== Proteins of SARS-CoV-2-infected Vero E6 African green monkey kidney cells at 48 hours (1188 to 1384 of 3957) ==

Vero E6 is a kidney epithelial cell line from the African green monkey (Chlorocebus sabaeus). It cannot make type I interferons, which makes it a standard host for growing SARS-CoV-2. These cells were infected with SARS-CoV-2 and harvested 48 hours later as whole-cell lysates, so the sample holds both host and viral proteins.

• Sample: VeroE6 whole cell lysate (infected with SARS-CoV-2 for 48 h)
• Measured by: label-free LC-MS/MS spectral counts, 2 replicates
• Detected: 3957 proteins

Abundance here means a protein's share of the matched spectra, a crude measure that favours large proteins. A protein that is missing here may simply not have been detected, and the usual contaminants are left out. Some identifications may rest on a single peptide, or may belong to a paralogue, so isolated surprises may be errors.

• XP_007993252.1 PREDICTED syntaxin-binding protein 2 — 0.015%
• XP_007996763.1 PREDICTED transmembrane protease serine 11A — 0.015%
• XP_008000098.1 PREDICTED ribosome biogenesis protein BOP1 — 0.015%
• XP_007991724.1 PREDICTED CCR4-NOT transcription complex subunit 1 isoform X1 — 0.015%
• XP_008014836.1 PREDICTED N-acetylgalactosamine kinase isoform X1 — 0.015%
• XP_007964559.1 PREDICTED tubulin alpha-4A chain isoform X1 — 0.015%
• XP_007988348.1 PREDICTED lamin-B receptor — 0.015%
• XP_007994892.1 PREDICTED eukaryotic translation initiation factor 3 subunit K isoform X1 — 0.015%
• XP_007976117.1 PREDICTED transmembrane emp24 domain-containing protein 5 — 0.015%
• XP_007993116.1 PREDICTED protein QIL1 isoform X2 — 0.015%
• XP_007973909.1 PREDICTED histone H1.0 — 0.015%
• XP_007986536.1 PREDICTED apoptosis-stimulating of p53 protein 2 isoform X1 — 0.015%
• XP_007960497.1 PREDICTED small nuclear ribonucleoprotein-associated proteins B and B' isoform X1 — 0.015%
• XP_007959247.1 PREDICTED programmed cell death protein 6 isoform X1 — 0.015%
• XP_007984159.1 PREDICTED mitochondrial ribonuclease P protein 1 — 0.015%
• XP_007992826.1 PREDICTED cytochrome b-c1 complex subunit 10 — 0.015%
• XP_007984994.1 PREDICTED LOW QUALITY PROTEIN protein TALPID3 — 0.015%
• XP_007971681.1 PREDICTED histone H1.2 — 0.015%
• XP_008003134.1 PREDICTED serine\arginine-rich splicing factor 9 — 0.015%
• XP_007963797.1 PREDICTED WD repeat-containing protein 75 — 0.015%
• XP_007977731.1 PREDICTED tyrosine--tRNA ligase, cytoplasmic — 0.015%
• XP_007974403.1 PREDICTED plexin-B2 — 0.015%
• XP_007958916.1 PREDICTED serine\threonine-protein kinase 24 isoform X1 — 0.015%
• XP_007967730.1 PREDICTED pyridoxal kinase isoform X1 — 0.015%
• XP_007966818.1 PREDICTED acidic leucine-rich nuclear phosphoprotein 32 family member B isoform X1 — 0.015%
• XP_007984568.1 PREDICTED sec1 family domain-containing protein 1 isoform X1 — 0.015%
• XP_008009699.1 PREDICTED acyl-CoA synthetase family member 2, mitochondrial — 0.015%
• XP_007993729.1 PREDICTED dnaJ homolog subfamily B member 1 — 0.015%
• XP_008017604.1 PREDICTED membrane-associated progesterone receptor component 1 — 0.015%
• XP_008003158.1 PREDICTED short-chain specific acyl-CoA dehydrogenase, mitochondrial isoform X1 — 0.015%
• XP_008005770.1 PREDICTED UPF0364 protein C6orf211 homolog — 0.015%
• XP_007987265.1 PREDICTED abnormal spindle-like microcephaly-associated protein isoform X1 — 0.015%
• XP_007966681.1 PREDICTED UV excision repair protein RAD23 homolog B — 0.015%
• XP_008000248.1 PREDICTED focal adhesion kinase 1 — 0.015%
• XP_008000020.1 PREDICTED poly(U)-binding-splicing factor PUF60 isoform X5 — 0.015%, found in 1 of 2
• XP_008015486.1 PREDICTED cytoplasmic FMR1-interacting protein 1 isoform X3 — 0.014%, found in 1 of 2
• XP_008009910.1 PREDICTED tripartite motif-containing protein 47 — 0.014%
• XP_007976544.1 PREDICTED plasminogen activator inhibitor 1 RNA-binding protein isoform X1 — 0.014%
• XP_007962269.1 PREDICTED structural maintenance of chromosomes protein 3 — 0.014%
• XP_008009315.1 PREDICTED probable ATP-dependent RNA helicase DDX52 isoform X1 — 0.014%
• XP_008018257.1 PREDICTED bcl-2-like protein 1 isoform X1 — 0.014%
• XP_007976639.1 PREDICTED adenylate kinase 4, mitochondrial — 0.014%
• XP_008011509.1 PREDICTED L-xylulose reductase — 0.014%
• XP_007974627.1 PREDICTED ubiquitin-fold modifier-conjugating enzyme 1 — 0.014%
• XP_007979390.1 PREDICTED ER membrane protein complex subunit 1 — 0.014%
• XP_008009564.1 PREDICTED E3 ubiquitin\ISG15 ligase TRIM25 — 0.014%
• XP_008011027.1 PREDICTED growth factor receptor-bound protein 7 isoform X1 — 0.014%
• XP_007992251.1 PREDICTED 1-phosphatidylinositol 4,5-bisphosphate phosphodiesterase beta-3 — 0.014%
• XP_008008903.1 PREDICTED COP9 signalosome complex subunit 3 — 0.014%
• XP_008014375.1 PREDICTED dual specificity mitogen-activated protein kinase kinase 1 — 0.014%
• XP_007970013.1 PREDICTED dnaJ homolog subfamily B member 11 — 0.014%
• XP_007977845.1 PREDICTED peflin isoform X1 — 0.014%
• XP_007991179.1 PREDICTED vacuolar ATPase assembly integral membrane protein VMA21 isoform X2 — 0.014%
• XP_008005042.1 PREDICTED costars family protein ABRACL isoform X3 — 0.014%
• XP_007994759.1 PREDICTED transmembrane protein 109 — 0.014%
• XP_007973244.1 PREDICTED tricarboxylate transport protein, mitochondrial isoform X1 — 0.014%
• XP_007972036.1 PREDICTED serpin B6 isoform X1 — 0.014%
• XP_008003587.1 PREDICTED actin-related protein 2\3 complex subunit 3 — 0.014%
• XP_008016655.1 PREDICTED mitochondrial fission 1 protein isoform X2 — 0.014%
• XP_007996351.1 PREDICTED isochorismatase domain-containing protein 2, mitochondrial isoform X1 — 0.014%
• XP_007965530.1 PREDICTED vesicle-associated membrane protein 1 — 0.014%
• XP_008003063.1 PREDICTED replication factor C subunit 5 — 0.014%
• XP_008006466.1 PREDICTED 28S ribosomal protein S9, mitochondrial — 0.014%
• XP_007962118.1 PREDICTED bifunctional protein NCOAT isoform X1 — 0.014%
• XP_007982345.1 PREDICTED cAMP-dependent protein kinase type II-alpha regulatory subunit isoform X1 — 0.014%
• XP_007972702.1 PREDICTED structural maintenance of chromosomes flexible hinge domain-containing protein 1 isoform X1 — 0.014%
• XP_007963518.1 PREDICTED Golgi reassembly-stacking protein 2 — 0.014%
• XP_007961250.1 PREDICTED annexin A7 isoform X1 — 0.014%
• XP_008016472.1 PREDICTED ribosome maturation protein SBDS — 0.014%
• XP_008013796.1 PREDICTED LOW QUALITY PROTEIN probable ATP-dependent RNA helicase DDX46 — 0.014%
• XP_007998927.1 PREDICTED cathepsin D — 0.014%
• XP_008004867.1 PREDICTED protein-L-isoaspartate(D-aspartate) O-methyltransferase isoform X1 — 0.014%
• XP_008001805.1 PREDICTED SWI\SNF complex subunit SMARCC2 isoform X1 — 0.014%
• XP_007985763.1 PREDICTED calmodulin — 0.014%, found in 1 of 2
• XP_007968812.1 PREDICTED reticulon-4 isoform X3 — 0.014%, found in 1 of 2
• XP_007999975.1 PREDICTED elongation factor 1-delta isoform X1 — 0.014%, found in 1 of 2
• XP_008017667.1 PREDICTED THO complex subunit 2 isoform X1 — 0.013%
• XP_007976237.1 PREDICTED kynurenine--oxoglutarate transaminase 3 isoform X1 — 0.013%
• XP_007983588.1 PREDICTED histone H1x — 0.013%
• XP_008003440.1 PREDICTED tRNA pseudouridine synthase A, mitochondrial isoform X1 — 0.013%
• XP_007959448.1 PREDICTED histone H3.3 type 2-like — 0.013%
• XP_007959096.1 PREDICTED rho guanine nucleotide exchange factor 7 isoform X1 — 0.013%
• XP_007979585.1 PREDICTED protein TBRG4 isoform X1 — 0.013%
• XP_007975020.1 PREDICTED 28S ribosomal protein S29, mitochondrial isoform X1 — 0.013%
• XP_007980584.1 PREDICTED tyrosine-protein phosphatase non-receptor type 12 isoform X1 — 0.013%
• XP_007986302.1 PREDICTED serine palmitoyltransferase 2 — 0.013%
• XP_007980275.1 PREDICTED asparagine synthetase [glutamine-hydrolyzing] isoform X1 — 0.013%
• XP_007980195.1 PREDICTED transducin beta-like protein 3 — 0.013%
• XP_008000077.1 PREDICTED cytochrome c1, heme protein, mitochondrial — 0.013%
• XP_008001600.1 PREDICTED UPF0160 protein MYG1, mitochondrial — 0.013%
• XP_007958572.1 PREDICTED retinoblastoma-associated protein — 0.013%
• XP_008011945.1 PREDICTED small nuclear ribonucleoprotein E — 0.013%
• XP_008013914.1 PREDICTED WD repeat-containing protein 61 isoform X1 — 0.013%
• XP_007974495.1 PREDICTED synapsin-1-like — 0.013%
• XP_007977720.1 PREDICTED barrier-to-autointegration factor — 0.013%
• XP_008019590.1 PREDICTED dynein light chain roadblock-type 1 — 0.013%
• XP_008006589.1 PREDICTED DNA-directed RNA polymerase I subunit RPA2 isoform X1 — 0.013%
• XP_007998518.1 PREDICTED signal peptidase complex subunit 3 — 0.013%
• XP_007995766.1 PREDICTED ras-related protein R-Ras — 0.013%
• XP_007981810.1 PREDICTED ubiquitin-protein ligase E3C isoform X1 — 0.013%
• XP_007978892.1 PREDICTED vesicle-associated membrane protein 3 isoform X1 — 0.013%
• XP_007977797.1 PREDICTED importin subunit alpha-7 — 0.013%
• XP_008001751.1 PREDICTED LOW QUALITY PROTEIN methyltransferase-like protein 7B — 0.013%
• XP_007982928.1 PREDICTED 2',5'-phosphodiesterase 12 — 0.013%
• XP_008016867.1 PREDICTED transformation\transcription domain-associated protein isoform X1 — 0.013%
• XP_007985970.1 PREDICTED serine\threonine-protein kinase VRK1 isoform X1 — 0.013%
• XP_008003631.1 PREDICTED 39S ribosomal protein L41, mitochondrial — 0.013%
• XP_007975945.1 PREDICTED syntaxin-binding protein 3 — 0.013%
• XP_007961421.1 PREDICTED LOW QUALITY PROTEIN vacuolar protein sorting-associated protein 26A — 0.013%
• XP_008007932.1 PREDICTED active breakpoint cluster region-related protein isoform X1 — 0.013%
• XP_007992745.1 PREDICTED basigin isoform X1 — 0.013%
• XP_007991777.1 PREDICTED cytoplasmic dynein 1 light intermediate chain 2 — 0.013%
• XP_007991841.1 PREDICTED ATP-dependent RNA helicase DDX19A — 0.013%
• XP_008005646.1 PREDICTED absent in melanoma 1 protein isoform X1 — 0.013%
• XP_007987937.1 PREDICTED nuclear pore complex protein Nup133 — 0.013%
• XP_007984736.1 PREDICTED protein transport protein Sec23A isoform X2 — 0.013%, found in 1 of 2
• XP_007992455.1 PREDICTED cytochrome c oxidase subunit 4 isoform 1, mitochondrial isoform X1 — 0.013%
• XP_007992282.1 PREDICTED LOW QUALITY PROTEIN protein phosphatase 1 regulatory subunit 14B — 0.013%
• XP_007961650.1 PREDICTED multiple inositol polyphosphate phosphatase 1 isoform X1 — 0.013%
• XP_007986593.1 PREDICTED 3'(2'),5'-bisphosphate nucleotidase 1 — 0.013%
• XP_008004118.1 PREDICTED hemicentin-2 — 0.013%
• XP_007978474.1 PREDICTED delta-1-pyrroline-5-carboxylate dehydrogenase, mitochondrial — 0.013%
• XP_008010259.1 PREDICTED guanine nucleotide-binding protein subunit alpha-13 isoform X1 — 0.013%
• XP_008013496.1 PREDICTED endoplasmic reticulum-Golgi intermediate compartment protein 1 isoform X1 — 0.013%
• XP_007977292.1 PREDICTED endoplasmic reticulum aminopeptidase 1 isoform X1 — 0.013%
• XP_008002986.1 PREDICTED 2'-5'-oligoadenylate synthase 3 — 0.013%
• XP_008008144.1 PREDICTED proteasome subunit beta type-6 isoform X1 — 0.013%
• XP_007990309.1 PREDICTED protein PBDC1 — 0.013%
• XP_008001772.1 PREDICTED ras-related protein Rab-5B — 0.013%
• XP_008009629.1 PREDICTED U3 small nucleolar RNA-associated protein 18 homolog — 0.013%
• XP_007992947.1 PREDICTED nicalin isoform X1 — 0.013%
• XP_008006108.1 PREDICTED monofunctional C1-tetrahydrofolate synthase, mitochondrial — 0.013%
• XP_007964414.1 PREDICTED 39S ribosomal protein L39, mitochondrial isoform X1 — 0.013%
• XP_007962199.1 PREDICTED up-regulated during skeletal muscle growth protein 5 — 0.013%
• XP_007989854.1 PREDICTED PRA1 family protein 2 — 0.013%
• XP_007964951.1 PREDICTED COP9 signalosome complex subunit 8 isoform X1 — 0.013%
• XP_007971965.1 PREDICTED translocon-associated protein subunit alpha isoform X1 — 0.013%
• XP_007988961.1 PREDICTED dolichyl-diphosphooligosaccharide--protein glycosyltransferase subunit DAD1 — 0.013%
• XP_007999037.1 PREDICTED beta-lactamase-like protein 2 — 0.013%
• XP_008008875.1 PREDICTED dual specificity mitogen-activated protein kinase kinase 3 isoform X1 — 0.013%
• XP_008019452.1 PREDICTED eukaryotic translation initiation factor 2 subunit 2 isoform X1 — 0.013%
• XP_007985976.1 PREDICTED methyltransferase-like protein 9 isoform X1 — 0.013%
• XP_007993820.1 PREDICTED tropomyosin alpha-4 chain isoform X2 — 0.013%
• XP_007996220.1 PREDICTED lysophospholipid acyltransferase 7 — 0.013%
• XP_007984815.1 PREDICTED ADP-ribosylation factor 6 — 0.013%
• XP_007982114.1 PREDICTED probable leucine--tRNA ligase, mitochondrial isoform X1 — 0.013%
• XP_007979548.1 PREDICTED uridine phosphorylase 1 isoform X1 — 0.013%
• XP_007973973.1 PREDICTED GTP-binding protein 1 isoform X1 — 0.013%
• XP_007969720.1 PREDICTED cleavage and polyadenylation specificity factor subunit 3 — 0.013%
• XP_007962606.1 PREDICTED receptor-type tyrosine-protein phosphatase epsilon isoform X1 — 0.013%
• XP_008018335.1 PREDICTED signal peptidase complex subunit 2 isoform X1 — 0.013%
• XP_007960950.1 PREDICTED peptidyl-prolyl cis-trans isomerase FKBP1A isoform X1 — 0.013%
• XP_007968183.1 PREDICTED DNA-directed RNA polymerase I subunit RPA1 — 0.013%
• XP_007999353.1 PREDICTED protein LYRIC isoform X1 — 0.013%
• XP_007970781.1 PREDICTED bystin — 0.013%
• XP_007977955.1 PREDICTED tRNA selenocysteine 1-associated protein 1 isoform X2 — 0.013%
• XP_007971598.1 PREDICTED histone H3.1-like — 0.012%, found in 1 of 2
• XP_008011440.1 PREDICTED nuclear protein localization protein 4 homolog isoform X1 — 0.012%, found in 1 of 2
• XP_007964634.1 PREDICTED long-chain-fatty-acid--CoA ligase 3 — 0.012%
• XP_007965534.1 PREDICTED condensin complex subunit 1 isoform X1 — 0.012%
• XP_007974272.1 PREDICTED ataxin-10 — 0.012%
• XP_007974137.1 PREDICTED alpha-N-acetylgalactosaminidase isoform X2 — 0.012%
• XP_008019826.1 PREDICTED histone deacetylase complex subunit SAP18 — 0.012%
• XP_008006071.1 PREDICTED plakophilin-3 — 0.012%
• XP_007966813.1 PREDICTED sialic acid synthase — 0.012%
• XP_007968435.1 PREDICTED exocyst complex component 6B isoform X1 — 0.012%
• XP_007968514.1 PREDICTED small nuclear ribonucleoprotein G isoform X4 — 0.012%
• XP_007984401.1 PREDICTED mesencephalic astrocyte-derived neurotrophic factor — 0.012%
• XP_007983434.1 PREDICTED calcium-regulated heat stable protein 1 isoform X1 — 0.012%
• XP_008004150.1 PREDICTED torsin-1A — 0.012%
• XP_007985794.1 PREDICTED serine\threonine-protein phosphatase 4 regulatory subunit 3A isoform X1 — 0.012%
• XP_007999344.1 PREDICTED phosphatidylserine synthase 1 — 0.012%
• XP_008002016.1 PREDICTED phosphatidylinositol 5-phosphate 4-kinase type-2 gamma isoform X1 — 0.012%
• XP_007971339.1 PREDICTED RNA-binding protein 14 isoform X1 — 0.012%
• XP_007978034.1 PREDICTED hemoglobin subunit alpha — 0.012%
• XP_007999550.1 PREDICTED nudC domain-containing protein 1 — 0.012%
• XP_008015169.1 PREDICTED serine\arginine-rich splicing factor 6 — 0.012%
• XP_007972986.1 PREDICTED cat eye syndrome critical region protein 5 isoform X1 — 0.012%
• XP_008011510.1 PREDICTED COP9 signalosome complex subunit 1 isoform X1 — 0.012%
• XP_007962005.1 PREDICTED LOW QUALITY PROTEIN canalicular multispecific organic anion transporter 1 — 0.012%
• XP_007996718.1 PREDICTED AP-2 complex subunit alpha-1 — 0.012%
• XP_008013563.1 PREDICTED FAS-associated factor 2 isoform X1 — 0.012%
• XP_007981128.1 PREDICTED coatomer subunit gamma-2 isoform X1 — 0.012%
• XP_007972691.1 PREDICTED tyrosine-protein kinase Yes isoform X1 — 0.012%
• XP_007987410.1 PREDICTED actin-related protein 2\3 complex subunit 5 — 0.012%
• XP_007981473.1 PREDICTED zyxin isoform X1 — 0.012%
• XP_007969027.1 PREDICTED sodium\calcium exchanger 1 isoform X1 — 0.012%
• XP_007983393.1 PREDICTED ER membrane protein complex subunit 3 — 0.012%
• XP_008004489.1 PREDICTED proteasome subunit beta type-7 isoform X1 — 0.012%
• XP_008015135.1 PREDICTED calcineurin B homologous protein 1 — 0.012%
• XP_008003896.1 PREDICTED 28S ribosomal protein S2, mitochondrial — 0.012%
• XP_007999546.1 PREDICTED ER membrane protein complex subunit 2 — 0.012%
• XP_007966486.1 PREDICTED V-type proton ATPase subunit G 1 — 0.012%
• XP_008017188.1 PREDICTED ATP-dependent RNA helicase DDX3Y — 0.012%
• XP_007989330.1 PREDICTED histone-binding protein RBBP7 isoform X2 — 0.012%
• XP_008019038.1 PREDICTED alpha-crystallin B chain — 0.012%
• XP_007997569.1 PREDICTED CUGBP Elav-like family member 1 isoform X1 — 0.012%